== Mesocricetus auratus Microtubule-associated protein 6 (Map6) ==

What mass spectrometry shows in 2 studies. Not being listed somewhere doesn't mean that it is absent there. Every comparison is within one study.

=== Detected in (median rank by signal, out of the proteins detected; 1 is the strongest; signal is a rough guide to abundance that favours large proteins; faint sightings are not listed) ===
* inferior colliculus: no. 110 of 5000 (1 study)
* BHK-21 cells: no. 970 of 7000 (1 study)

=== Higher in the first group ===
* hamster BHK-21 fibroblast cells; 4 °C cold exposure vs 37 °C: 1.4x (n=4)